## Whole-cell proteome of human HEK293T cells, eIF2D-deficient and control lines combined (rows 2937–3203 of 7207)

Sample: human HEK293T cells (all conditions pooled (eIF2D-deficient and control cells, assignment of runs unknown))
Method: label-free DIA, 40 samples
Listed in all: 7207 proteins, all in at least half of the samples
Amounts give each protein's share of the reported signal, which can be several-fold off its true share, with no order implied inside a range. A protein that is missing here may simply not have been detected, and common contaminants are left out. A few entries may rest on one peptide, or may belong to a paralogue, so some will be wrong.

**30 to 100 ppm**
AASS (Alpha-aminoadipic semialdehyde synthase, mitochondrial); ABCB10 (ATP-binding cassette sub-family B member 10, mitochondrial); ABRAXAS2 (BRISC complex subunit Abraxas 2); ACAD11 (Acyl-CoA dehydrogenase family member 11); ACAD9 (Complex I assembly factor ACAD9, mitochondrial); ACADVL (Very long-chain specific acyl-CoA dehydrogenase, mitochondrial); ACTR6 (Actin-related protein 6); ACYP1 (Acylphosphatase-1); ADK (Adenosine kinase); ADNP (Activity-dependent neuroprotector homeobox protein); AEBP2 (Zinc finger protein AEBP2); AFG2A (ATPase family gene 2 protein homolog A); AGFG1 (Arf-GAP domain and FG repeat-containing protein 1); AK6 (Adenylate kinase isoenzyme 6); AKAP8 (A-kinase anchor protein 8); ALG10 (Dol-P-Glc:Glc(2)Man(9)GlcNAc(2)-PP-Dol alpha-1,2-glucosyltransferase); ALKBH4 (Alpha-ketoglutarate-dependent dioxygenase alkB homolog 4); APIP (Methylthioribulose-1-phosphate dehydratase); ARFGAP2 (ADP-ribosylation factor GTPase-activating protein 2); ARHGEF2 (Rho guanine nucleotide exchange factor 2); ARID3A (AT-rich interactive domain-containing protein 3A); ARMT1 (Damage-control phosphatase ARMT1).
ARPC3 (Actin-related protein 2/3 complex subunit 3); ASH2L (Set1/Ash2 histone methyltransferase complex subunit ASH2); ATG101 (Autophagy-related protein 101); ATG13 (Autophagy-related protein 13); ATP11C (Phospholipid-transporting ATPase IG); ATP1B1 (Sodium/potassium-transporting ATPase subunit beta-1); ATRX (Transcriptional regulator ATRX); BAIAP2 (BAR/IMD domain-containing adapter protein 2); BCL2L13 (Bcl-2-like protein 13); BCOR (BCL-6 corepressor); BRCC3 (Lys-63-specific deubiquitinase BRCC36); BTF3 (Transcription factor BTF3); BUB1 (Mitotic checkpoint serine/threonine-protein kinase BUB1); CAMK2D (Calcium/calmodulin-dependent protein kinase type II subunit delta); CAND2 (Cullin-associated NEDD8-dissociated protein 2); CAPN15 (Calpain-15); CARS2 (Probable cysteine--tRNA ligase, mitochondrial); CASK (Peripheral plasma membrane protein CASK); CAST (Calpastatin); CCDC117 (Coiled-coil domain-containing protein 117); CCDC97 (Coiled-coil domain-containing protein 97); CDC40 (Pre-mRNA-processing factor 17).
CDK5RAP2 (CDK5 regulatory subunit-associated protein 2); CENPH (Centromere protein H); CHAF1A (Chromatin assembly factor 1 subunit A); CHMP2B (Charged multivesicular body protein 2b); CIAO1 (Probable cytosolic iron-sulfur protein assembly protein CIAO1); CIRBP (Cold-inducible RNA-binding protein); CLASP1 (CLIP-associating protein 1); CLP1 (Polyribonucleotide 5'-hydroxyl-kinase Clp1); CNOT7 (CCR4-NOT transcription complex subunit 7); COPS6 (COP9 signalosome complex subunit 6); COX16 (Cytochrome c oxidase assembly protein COX16 homolog, mitochondrial); COX6B1 (Cytochrome c oxidase subunit 6B1); CPT1A (Carnitine O-palmitoyltransferase 1, liver isoform); CSK (Tyrosine-protein kinase CSK); CUSTOS (Protein CUSTOS); CYB5A (Cytochrome b5); CYFIP2 (Cytoplasmic FMR1-interacting protein 2); DACH1 (Dachshund homolog 1); DBT (Lipoamide acyltransferase component of branched-chain alpha-keto acid dehydrogenase complex, mitochondrial); DCTD (Deoxycytidylate deaminase); DCTN3 (Dynactin subunit 3); DDX28 (Probable ATP-dependent RNA helicase DDX28).
DHODH (Dihydroorotate dehydrogenase (quinone), mitochondrial); DHPS (Deoxyhypusine synthase); DHRS7B (Dehydrogenase/reductase SDR family member 7B); DIAPH2 (Protein diaphanous homolog 2); DIDO1 (Death-inducer obliterator 1); DIS3L (DIS3-like exonuclease 1); DMD (Dystrophin); DTD1 (D-aminoacyl-tRNA deacylase 1); DVL2 (Segment polarity protein dishevelled homolog DVL-2); ECD (Protein ecdysoneless homolog); ECSIT (Evolutionarily conserved signaling intermediate in Toll pathway, mitochondrial); EDRF1 (Erythroid differentiation-related factor 1); EIF2B5 (Translation initiation factor eIF2B subunit epsilon); EIF2D (Eukaryotic translation initiation factor 2D); ERC2/ERC1 (ERC protein 2); ERCC3 (General transcription and DNA repair factor IIH helicase/translocase subunit XPB); ERLEC1 (Endoplasmic reticulum lectin 1); ETFDH (Electron transfer flavoprotein-ubiquinone oxidoreductase, mitochondrial); EZH2 (Histone-lysine N-methyltransferase EZH2); FAH (Fumarylacetoacetase); FAHD1 (Oxaloacetate tautomerase FAHD1, mitochondrial); FBXL18 (F-box/LRR-repeat protein 18).
FBXO7 (F-box only protein 7); FLYWCH1 (FLYWCH-type zinc finger-containing protein 1); FNTB (Protein farnesyltransferase subunit beta); FUT11 (GDP-fucose protein O-fucosyltransferase 4); G3BP2 (Ras GTPase-activating protein-binding protein 2); GALNT6 (Polypeptide N-acetylgalactosaminyltransferase 6); GEMIN7 (Gem-associated protein 7); GGCT (Gamma-glutamylcyclotransferase); GID8 (Glucose-induced degradation protein 8 homolog); GLTP (Glycolipid transfer protein); GNL1 (Guanine nucleotide-binding protein-like 1); GOLGA4 (Golgin subfamily A member 4); GSK3A/GSK3B (Glycogen synthase kinase-3 alpha); GTF2H4 (General transcription factor IIH subunit 4); GTPBP10 (GTP-binding protein 10); GTPBP8 (GTP-binding protein 8); H3C1/H3-3A/H3-4/… (Histone H3.1); HDGFL3 (Hepatoma-derived growth factor-related protein 3); HGS (Hepatocyte growth factor-regulated tyrosine kinase substrate); HIBADH (3-hydroxyisobutyrate dehydrogenase, mitochondrial); HLA-G (HLA class I histocompatibility antigen, alpha chain G); HMG20A (High mobility group protein 20A).
HOOK1 (Protein Hook homolog 1); HS2ST1 (Heparan sulfate 2-O-sulfotransferase 1); INA (Alpha-internexin); INO80E (INO80 complex subunit E); INTS14 (Integrator complex subunit 14); INTS7 (Integrator complex subunit 7); IQGAP2 (Ras GTPase-activating-like protein IQGAP2); ITPK1 (Inositol-tetrakisphosphate 1-kinase); KIF3A (Kinesin-like protein KIF3A); KLHL9/KLHL13 (Kelch-like protein 9); LAMP2 (Lysosome-associated membrane glycoprotein 2); LAPTM4A (Lysosomal-associated transmembrane protein 4A); LARS2 (Leucine--tRNA ligase, mitochondrial); LRRC57 (Leucine-rich repeat-containing protein 57); LYAR (Cell growth-regulating nucleolar protein); MAK16 (Protein MAK16 homolog); MBOAT7 (Membrane-bound acylglycerophosphatidylinositol O-acyltransferase MBOAT7); ME1 (NADP-dependent malic enzyme); METTL13 (eEF1A lysine and N-terminal methyltransferase); METTL14 (N(6)-adenosine-methyltransferase non-catalytic subunit METTL14); MFN1 (Mitofusin-1); MICAL3 ([F-actin]-monooxygenase MICAL3).
MINPP1 (Multiple inositol polyphosphate phosphatase 1); MIOS (GATOR2 complex protein MIOS); MIS18A (Protein Mis18-alpha); MPC2 (Mitochondrial pyruvate carrier 2); MPHOSPH10 (U3 small nucleolar ribonucleoprotein protein MPP10); MPRIP (Myosin phosphatase Rho-interacting protein); MRPL50 (Large ribosomal subunit protein mL50); MRPS11 (Small ribosomal subunit protein uS11m); MRPS12 (Small ribosomal subunit protein uS12m); MRPS18B (Small ribosomal subunit protein mS40); MSI1/MSI2 (RNA-binding protein Musashi homolog 1); MT-ND2 (NADH-ubiquinone oxidoreductase chain 2); MTOR (Serine/threonine-protein kinase mTOR); MTR (Methionine synthase); MVB12A (Multivesicular body subunit 12A); NDC1 (Nucleoporin NDC1); NDUFB1 (NADH dehydrogenase [ubiquinone] 1 beta subcomplex subunit 1); NEBL (Nebulette); NEK9 (Serine/threonine-protein kinase Nek9); NIPBL (Nipped-B-like protein); NKAP (NF-kappa-B-activating protein); NOL8 (Nucleolar protein 8).
NPC2 (NPC intracellular cholesterol transporter 2); NR2F1/NR2F2 (COUP transcription factor 1); NUDT19 (Acyl-coenzyme A diphosphatase NUDT19); NUP42 (Nucleoporin NUP42); ODR4 (Protein odr-4 homolog); PAK4 (Serine/threonine-protein kinase PAK 4); PALLD (Palladin); PANK2 (Pantothenate kinase 2, mitochondrial); PATZ1 (POZ-, AT hook-, and zinc finger-containing protein 1); PAXX (Protein PAXX); PDIA5 (Protein disulfide-isomerase A5); PDPR (Pyruvate dehydrogenase phosphatase regulatory subunit, mitochondrial); PDXK (Pyridoxal kinase); PGM3 (Phosphoacetylglucosamine mutase); PIP4P1 (Type 1 phosphatidylinositol 4,5-bisphosphate 4-phosphatase); PKN1 (Serine/threonine-protein kinase N1); PMM2 (Phosphomannomutase 2); PNO1 (RNA-binding protein PNO1); POLD3 (DNA polymerase delta subunit 3); PPP4R3B (Serine/threonine-protein phosphatase 4 regulatory subunit 3B); PRCC (Proline-rich protein PRCC); PRRC2B (Protein PRRC2B).
PSAP (Prosaposin); PSMB7 (Proteasome subunit beta type-7); PSMG3 (Proteasome assembly chaperone 3); PTDSS2 (Phosphatidylserine synthase 2); PTGFRN (Prostaglandin F2 receptor negative regulator); PTMS (Parathymosin); PTPRF (Receptor-type tyrosine-protein phosphatase F); PUS3 (tRNA pseudouridine(38/39) synthase); PYCR3 (Pyrroline-5-carboxylate reductase 3); QPCTL (Glutaminyl-peptide cyclotransferase-like protein); RAB23 (Ras-related protein Rab-23); RAB5B (Ras-related protein Rab-5B); RADX (RPA-related protein RADX); RBIS (Ribosomal biogenesis factor); RBM33 (RNA-binding protein 33); RCE1 (CAAX prenyl protease 2); RER1 (Protein RER1); RING1 (E3 ubiquitin-protein ligase RING1); RIOK2 (Serine/threonine-protein kinase RIO2); RIOX2 (Ribosomal oxygenase 2); RLIG1 (RNA ligase 1); RNASEH2B (Ribonuclease H2 subunit B).
RNF2 (E3 ubiquitin-protein ligase RING2); ROCK1 (Rho-associated protein kinase 1); RPL35A (Large ribosomal subunit protein eL33); RPS6KB2 (Ribosomal protein S6 kinase beta-2); RRP8 (Ribosomal RNA-processing protein 8); RSBN1 (Lysine-specific demethylase 9); SEC24A (Protein transport protein Sec24A); SEPTIN8 (Septin-8); SERPINB6 (Serpin B6); SKIC2 (Superkiller complex protein 2); SLC19A1 (Reduced folate transporter); SLC25A14 (Brain mitochondrial carrier protein 1); SLC35B1 (Solute carrier family 35 member B1); SLC35B2 (Adenosine 3'-phospho 5'-phosphosulfate transporter 1); SLC5A6 (Sodium-dependent multivitamin transporter); SMARCD2 (SWI/SNF-related matrix-associated actin-dependent regulator of chromatin subfamily D member 2); SMC6 (Structural maintenance of chromosomes protein 6); SMN1 (Survival motor neuron protein); SMS (Spermine synthase); SNX27 (Sorting nexin-27); SORT1 (Sortilin); SPAG7 (Sperm-associated antigen 7).
SPG21 (Maspardin); SPNS1 (Protein spinster homolog 1); SPR (Sepiapterin reductase); SRBD1 (S1 RNA-binding domain-containing protein 1); SRCAP (Helicase SRCAP); SRPK2 (SRSF protein kinase 2); SUDS3 (Sin3 histone deacetylase corepressor complex component SDS3); SURF1 (Surfeit locus protein 1); SURF6 (Surfeit locus protein 6); SYNGR1 (Synaptogyrin-1); TATDN1 (Deoxyribonuclease TATDN1); TES (Testin); THUMPD3 (tRNA (guanine(6)-N(2))-methyltransferase THUMP3); TIMELESS (Protein timeless homolog); TKFC (Triokinase/FMN cyclase); TMED4 (Transmembrane emp24 domain-containing protein 4); TMEM184C (Transmembrane protein 184C); TMEM214 (Transmembrane protein 214); TNFRSF10B (Tumor necrosis factor receptor superfamily member 10B); TOM1 (Target of Myb1 membrane trafficking protein); TOR1A (Torsin-1A); TRIM33 (E3 ubiquitin-protein ligase TRIM33).
TRMT1 (tRNA (guanine(26)-N(2))-dimethyltransferase); TRMT1L (tRNA (guanine(27)-N(2))-dimethyltransferase); TSC22D2 (TSC22 domain family protein 2); U2AF1 (Splicing factor U2AF 35 kDa subunit); UBAC1 (Ubiquitin-associated domain-containing protein 1); UBAP2 (Ubiquitin-associated protein 2); UBE2J1 (Ubiquitin-conjugating enzyme E2 J1); UBQLN2 (Ubiquilin-2); UBR5 (E3 ubiquitin-protein ligase UBR5); UBR7 (Putative E3 ubiquitin-protein ligase UBR7); UFC1 (Ubiquitin-fold modifier-conjugating enzyme 1); UNC119B (Protein unc-119 homolog B); UPF2 (Regulator of nonsense transcripts 2); UQCR11 (Cytochrome b-c1 complex subunit 10); USP11 (Ubiquitin carboxyl-terminal hydrolase 11); UXT (Protein UXT); VIRMA (Protein virilizer homolog); WASH6P (WAS protein family homolog 6); WBP4 (WW domain-binding protein 4); WDR41 (WD repeat-containing protein 41); WDR46 (WD repeat-containing protein 46); WRNIP1 (ATPase WRNIP1).
ZC3H15 (Zinc finger CCCH domain-containing protein 15); ZNF24 (Zinc finger protein 24); ZNF668 (Zinc finger protein 668).